Title: Schizosaccharomyces pombe Putative inorganic phosphate transporter C23D3.12 (SPAC23D3.12)

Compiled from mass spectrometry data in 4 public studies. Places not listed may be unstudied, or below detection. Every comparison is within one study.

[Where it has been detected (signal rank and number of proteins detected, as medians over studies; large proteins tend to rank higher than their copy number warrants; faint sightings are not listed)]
cultured cells: no. 850 of 3000 (2 studies, 780 to 920)

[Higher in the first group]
phosphate-free medium for 4 h vs before starvation — Schizosaccharomyces pombe whole-cell lysates — 3-fold
phosphate-free medium for 8 h vs before starvation — Schizosaccharomyces pombe whole-cell lysates — 3.2-fold
phosphate-free medium for 12 h vs before starvation — Schizosaccharomyces pombe whole-cell lysates — 2.8-fold
phosphate-free medium for 24 h vs before starvation — Schizosaccharomyces pombe whole-cell lysates — 1.7-fold
phosphate starvation for 12 h vs phosphate-replete medium — culture medium of Schizosaccharomyces pombe cells grown in defined synthetic medium for 12 h — 2.9-fold (n=3)

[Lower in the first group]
thiamine (4 h, slp1 repression) vs 0 h — fission yeast p41-nmt1:slp1 cells grown in EMM — 1.5-fold (n=4)